Title: MTERF3, Cytochrome b-c1 complex subunit 7 in Sus scrofa [A0A286ZPR8]

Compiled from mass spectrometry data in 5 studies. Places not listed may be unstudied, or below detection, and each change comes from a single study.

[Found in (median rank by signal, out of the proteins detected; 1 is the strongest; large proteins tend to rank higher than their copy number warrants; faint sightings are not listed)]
- heart [rank 180 of 2400 (1 study)]
- caudate nucleus [rank 330 of 5100 (1 study)]
- cerebral cortex [rank 470 of 4600 (1 study)]
- anterior pituitary cells [rank 2100 of 6400 (1 study)]
- pancreatic ductal organoids [rank 4900 of 8300 (1 study)]

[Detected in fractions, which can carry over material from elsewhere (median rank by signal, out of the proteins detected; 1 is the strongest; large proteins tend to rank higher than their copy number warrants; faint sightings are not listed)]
- gastric parietal cells, stimulation-associated vesicles [rank 190 of 2400 (1 study)]
- gastric parietal cells, tubulovesicles [rank 230 of 2400 (1 study)]